Proteins captured by a photo-crosslinking indole-3-acetic acid probe in human epithelial cancer cells, compared with vehicle (rows 1–169 of 338)

Indole-3-acetic acid is a tryptophan metabolite made by gut bacteria. To find the host proteins it touches, live human epithelial cancer cells were given an indole-3-acetic acid analogue carrying a light-activated crosslinking group and an alkyne handle, then exposed to UV light. The alkyne was clicked to biotin after lysis, and labelled proteins were pulled down on neutravidin beads. Vehicle-treated cells went through the same enrichment to show background binding to the beads.

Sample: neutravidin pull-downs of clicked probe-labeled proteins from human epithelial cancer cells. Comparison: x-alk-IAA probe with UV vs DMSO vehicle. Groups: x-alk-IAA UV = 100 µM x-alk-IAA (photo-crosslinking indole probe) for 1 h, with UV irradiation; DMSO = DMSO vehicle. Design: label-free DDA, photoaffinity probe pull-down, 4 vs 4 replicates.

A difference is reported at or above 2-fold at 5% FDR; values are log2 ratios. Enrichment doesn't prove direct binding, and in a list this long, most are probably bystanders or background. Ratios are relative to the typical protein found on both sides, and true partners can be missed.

Of 1149 proteins tested, 338 were enriched.

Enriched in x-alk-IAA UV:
ECH1, Delta(3,5)-Delta(2,4)-dienoyl-CoA isomerase, mitochondrial	+7.2, 4/4 agree
VDAC1, Non-selective voltage-gated ion channel VDAC1	+6.8, 4/4 agree
EPHX1, Epoxide hydrolase 1	+6.1, 4/4 agree
CLN6, Ceroid-lipofuscinosis neuronal protein 6	+6.1, 4/4 agree
CTSD, Cathepsin D	+5.6, 4/4 agree
UGT1A10, UDP-glucuronosyltransferase 1A10	+5.5, 4/4 agree
UGT1A8, UDP-glucuronosyltransferase 1A8	+5.5, 4/4 agree
UGT1A6, UDP-glucuronosyltransferase 1A6	+5.4, 4/4 agree
FDFT1, Squalene synthase	+5.2, 4/4 agree
VDAC3, Non-selective voltage-gated ion channel VDAC3	+5.1, 4/4 agree
VDAC2, Voltage-dependent anion-selective channel protein 2	+4.7, 4/4 agree
KDELR1, ER lumen protein-retaining receptor 1	+4.3, 4/4 agree
KDELR2, ER lumen protein-retaining receptor 2	+3.9, 4/4 agree
NUP160, Nuclear pore complex protein Nup160	+3.8, 4/4 agree
CEBPZ, CCAAT/enhancer-binding protein zeta	+3.7, 3/3 agree
NUP205, Nuclear pore complex protein Nup205	+3.6, 4/4 agree
ZMPSTE24, CAAX prenyl protease 1 homolog	+3.6, 4/4 agree
ATAD3A, ATPase family AAA domain-containing protein 3A	+3.6, 4/4 agree
CERS2, Ceramide synthase 2	+3.6, 4/4 agree
POR, NADPH--cytochrome P450 reductase	+3.5, 4/4 agree
MAOA, Amine oxidase [flavin-containing] A	+3.5, 4/4 agree
PCID2, PCI domain-containing protein 2	+3.5, 4/4 agree
CLPTM1L, Cisplatin resistance related protein CRR9p, isoform CRA_c	+3.5, 4/4 agree
HM13, Signal peptide peptidase	+3.5, 4/4 agree
IDH2, Isocitrate dehydrogenase [NADP], mitochondrial	+3.5, 4/4 agree
SPTLC1, Serine palmitoyltransferase 1	+3.4, 4/4 agree
TRAM1, Translocating chain-associated membrane protein 1	+3.4, 4/4 agree
MFSD10, Major facilitator superfamily domain-containing protein 10	+3.4, 4/4 agree
SLC35B2, Adenosine 3'-phospho 5'-phosphosulfate transporter 1	+3.3, 4/4 agree
LPCAT3, Lysophospholipid acyltransferase 5	+3.3, 4/4 agree
RTN4, Reticulon-4	+3.2, 4/4 agree
TSPO, Putative peripheral benzodiazepine receptor-related protein	+3.1, 4/4 agree
SUN1, SUN domain-containing protein 1	+3.1, 4/4 agree
RTN3, Reticulon-3	+3.1, 4/4 agree
SQLE, Squalene monooxygenase	+3.1, 4/4 agree
PNPLA2, Patatin-like phospholipase domain-containing protein 2	+3.1, 4/4 agree
CLPTM1, Putative lipid scramblase CLPTM1	+3.0, 4/4 agree
ERMP1, Endoplasmic reticulum metallopeptidase 1	+2.8, 4/4 agree
HADHA, Trifunctional enzyme subunit alpha, mitochondrial	+2.8, 4/4 agree
HLA-C, HLA class I histocompatibility antigen, C alpha chain	+2.7, 4/4 agree
TM9SF2, Transmembrane 9 superfamily member 2	+2.7, 4/4 agree
TM9SF3, Transmembrane 9 superfamily member 3	+2.7, 4/4 agree
BCAP31, B-cell receptor-associated protein 31	+2.6, 4/4 agree
GCNT3, Beta-1,3-galactosyl-O-glycosyl-glycoprotein beta-1,6-N-acetylglucosaminyltransferase 3	+2.6, 4/4 agree
SCD, Stearoyl-CoA desaturase	+2.6, 4/4 agree
A0A096LPI6, Uncharacterized protein	+2.5, 4/4 agree
HACD3, Very-long-chain (3R)-3-hydroxyacyl-CoA dehydratase 3	+2.5, 4/4 agree
PIGU, GPI-anchor transamidase component PIGU	+2.5, 4/4 agree
ASPH, Aspartyl/asparaginyl beta-hydroxylase	+2.5, 4/4 agree
NSDHL, Sterol-4-alpha-carboxylate 3-dehydrogenase, decarboxylating	+2.5, 4/4 agree
MYADM, Myeloid-associated differentiation marker	+2.4, 4/4 agree
LBR, Delta(14)-sterol reductase LBR	+2.3, 4/4 agree
MGLL, Monoglyceride lipase	+2.3, 4/4 agree
VKORC1L1, Vitamin K epoxide reductase complex subunit 1-like protein 1	+2.3, 4/4 agree
ATP2A2, Sarcoplasmic/endoplasmic reticulum calcium ATPase 2	+2.3, 4/4 agree
TMED10, Transmembrane emp24 domain-containing protein 10	+2.3, 4/4 agree
MBOAT7, Membrane-bound acylglycerophosphatidylinositol O-acyltransferase MBOAT7	+2.2, 4/4 agree
CSNK1A1, Casein kinase I isoform alpha	+2.2, 4/4 agree
ATP5F1B, ATP synthase F(1) complex subunit beta, mitochondrial	+2.2, 4/4 agree
BCKDHA, 2-oxoisovalerate dehydrogenase subunit alpha, mitochondrial	+2.2, 4/4 agree
SPCS1, Signal peptidase complex subunit 1	+2.1, 4/4 agree
CPT1A, Carnitine O-palmitoyltransferase 1, liver isoform	+2.1, 4/4 agree
STT3A, Dolichyl-diphosphooligosaccharide--protein glycosyltransferase subunit STT3A	+2.1, 4/4 agree
DERL1, Derlin-1	+2.1, 4/4 agree
CD63, CD63 antigen	+2.1, 4/4 agree
TSPAN3, Tetraspanin-3	+2.0, 4/4 agree
SLC39A7, Zinc transporter SLC39A7	+2.0, 4/4 agree
CYB5R3, NADH-cytochrome b5 reductase 3	+2.0, 4/4 agree
SF3B4, Splicing factor 3B subunit 4	+1.9, 3/3 agree
SGPL1, Sphingosine-1-phosphate lyase 1	+1.9, 4/4 agree
AKR1C3, Aldo-keto reductase family 1 member C3	+1.9, 4/4 agree
THEM6, Protein THEM6	+1.8, 4/4 agree
OCIAD2, OCIA domain-containing protein 2	+1.8, 4/4 agree
UQCRC2, Cytochrome b-c1 complex subunit 2, mitochondrial	+1.8, 4/4 agree
MTCH2, Mitochondrial carrier homolog 2	+1.8, 4/4 agree
ABCD3, ATP-binding cassette sub-family D member 3	+1.8, 4/4 agree
MT-CO2, Cytochrome c oxidase subunit 2	+1.8, 4/4 agree
PGRMC1, Membrane-associated progesterone receptor component 1	+1.8, 4/4 agree
SLC2A1, Solute carrier family 2, facilitated glucose transporter member 1	+1.8, 4/4 agree
RPN1, Dolichyl-diphosphooligosaccharide--protein glycosyltransferase subunit 1	+1.8, 4/4 agree
STT3B, Dolichyl-diphosphooligosaccharide--protein glycosyltransferase subunit STT3B	+1.8, 4/4 agree
SLC3A2, 4F2 cell-surface antigen heavy chain	+1.7, 4/4 agree
SURF4, Surfeit 4	+1.7, 4/4 agree
LONP1, Lon protease homolog, mitochondrial	+1.7, 4/4 agree

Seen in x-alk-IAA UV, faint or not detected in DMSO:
SCCPDH, Saccharopine dehydrogenase-like oxidoreductase	4/4 replicates
SLC25A20, Mitochondrial carnitine/acylcarnitine carrier protein	4/4 replicates
HMOX2, Heme oxygenase 2	4/4 replicates
AZGP1, Zinc-alpha-2-glycoprotein	4/4 replicates
PON2, Paraoxonase 2, isoform CRA_a	4/4 replicates
SCARB2, Lysosome membrane protein 2	4/4 replicates
LDAH, Lipid droplet-associated hydrolase	4/4 replicates
TOMM22, Mitochondrial import receptor subunit TOM22 homolog	4/4 replicates
PCYOX1, Prenylcysteine oxidase 1	4/4 replicates
NENF, Neudesin	4/4 replicates
OSBPL2, Oxysterol-binding protein-related protein 2	4/4 replicates
TMEM205, Transmembrane protein 205	4/4 replicates
GPR107, G protein-coupled receptor 107, isoform CRA_c	4/4 replicates
BRI3BP, BRI3-binding protein	4/4 replicates
CYP51A1, Lanosterol 14-alpha demethylase	4/4 replicates
NDC1, Nucleoporin NDC1	4/4 replicates
ALDH3A2, Aldehyde dehydrogenase family 3 member A2	4/4 replicates
PTGES2, Prostaglandin E synthase 2	4/4 replicates
LSS, Lanosterol synthase	4/4 replicates
ANKLE2, Ankyrin repeat and LEM domain-containing protein 2	4/4 replicates
SLC25A10, Mitochondrial dicarboxylate carrier	4/4 replicates
ENDOD1, Endonuclease domain-containing 1 protein	4/4 replicates
SCAMP2, Secretory carrier-associated membrane protein 2	4/4 replicates
MLKL, Mixed lineage kinase domain-like protein	4/4 replicates
APMAP, Adipocyte plasma membrane-associated protein	4/4 replicates
TMEM41B, Transmembrane protein 41B	4/4 replicates
C16orf58, UPF0420 protein C16orf58	4/4 replicates
TMEM87A, Transmembrane protein 87A	4/4 replicates
SSR1, Translocon-associated protein subunit alpha	4/4 replicates
TIMM17B, Mitochondrial import inner membrane translocase subunit Tim17-B	4/4 replicates
SEC11A, Signal peptidase complex catalytic subunit SEC11A	4/4 replicates
SLC41A3, Solute carrier family 41 member 3	4/4 replicates
PROM1, Prominin-1	4/4 replicates
PGRMC2, Membrane-associated progesterone receptor component 2	4/4 replicates
SCARB1, SCARB1 protein	4/4 replicates
MT-CO1, Cytochrome c oxidase subunit 1	4/4 replicates
ALG1, Chitobiosyldiphosphodolichol beta-mannosyltransferase	4/4 replicates
M6PR, Cation-dependent mannose-6-phosphate receptor	4/4 replicates
CYP3A5, Cytochrome P450 3A5	4/4 replicates
TMX2, Thioredoxin-related transmembrane protein 2	4/4 replicates
DHRS1, Dehydrogenase/reductase SDR family member 1	4/4 replicates
FAM162A, Protein FAM162A	4/4 replicates
ADPGK, ADP-dependent glucokinase	4/4 replicates
TMEM62, Transmembrane protein 62	4/4 replicates
GPAA1, GPI-anchor transamidase component GPAA1	4/4 replicates
MT-CO3, Cytochrome c oxidase subunit 3	4/4 replicates
SLC35F2, Solute carrier family 35 member F2	4/4 replicates
ATP5MK, ATP synthase F(0) complex subunit k, mitochondrial	4/4 replicates
TMEM126A, Transmembrane protein 126A	4/4 replicates
TMPPE, Transmembrane protein with metallophosphoesterase domain	4/4 replicates
SLC16A3, Monocarboxylate transporter 4	4/4 replicates
GOLT1B, Vesicle transport protein GOT1B	4/4 replicates
SELT, Selenoprotein T	4/4 replicates
HSD17B11, Estradiol 17-beta-dehydrogenase 11	4/4 replicates
MFSD5, Molybdate-anion transporter	4/4 replicates
UGT8, 2-hydroxyacylsphingosine 1-beta-galactosyltransferase	4/4 replicates
ABCC4, ATP-binding cassette sub-family C member 4	4/4 replicates
NUCB1, Nucleobindin-1	4/4 replicates
CPT2, Carnitine O-palmitoyltransferase 2, mitochondrial	4/4 replicates
CHDH, Choline dehydrogenase, mitochondrial	4/4 replicates
ADRA2A, Alpha-2A adrenergic receptor	4/4 replicates
MSMO1, Methylsterol monooxygenase 1	4/4 replicates
NIPA2, Magnesium transporter NIPA2	4/4 replicates
METTL7A, Methyltransferase-like protein 7A	4/4 replicates
UNC93B1, Protein unc-93 homolog B1	4/4 replicates
FUSIP1, FUS interacting protein (Serine/arginine-rich) 1	4/4 replicates
ALG3, Dol-P-Man:Man(5)GlcNAc(2)-PP-Dol alpha-1,3-mannosyltransferase	4/4 replicates
PSAP, Prosaposin	4/4 replicates
TM7SF2, Delta(14)-sterol reductase TM7SF2	4/4 replicates
MT-ND5, NADH-ubiquinone oxidoreductase chain 5	4/4 replicates
TEX264, Testis-expressed protein 264	4/4 replicates
CDS2, Phosphatidate cytidylyltransferase 2	4/4 replicates
PRDX4, Peroxiredoxin-4	4/4 replicates
CPOX, Oxygen-dependent coproporphyrinogen-III oxidase, mitochondrial	4/4 replicates
POC1B-GALNT4, Protein POC1B-GALNT4	4/4 replicates
AK2, Adenylate kinase 2, mitochondrial	4/4 replicates
HLA-B, HLA class I histocompatibility antigen, B alpha chain	4/4 replicates
GHITM, Growth hormone-inducible transmembrane protein	4/4 replicates
KDSR, 3-ketodihydrosphingosine reductase	4/4 replicates
BSG, Basigin	4/4 replicates
MTX2, Metaxin-2	4/4 replicates
ATP9A, Probable phospholipid-transporting ATPase IIA	4/4 replicates
WFS1, Wolframin	4/4 replicates
SOAT1, Sterol O-acyltransferase 1	4/4 replicates
OPA3, Optic atrophy 3 protein	4/4 replicates

The strongest captures are ER and mitochondrial proteins, such as ECH1, the VDAC channels, EPHX1 and the UGT1A glucuronosyltransferases. The UGT1A isoforms share most of their sequence, so their separate values may partly reflect shared peptides. Photo-crosslinking labels proteins that sit near the probe, so enrichment alone does not prove a specific binding site.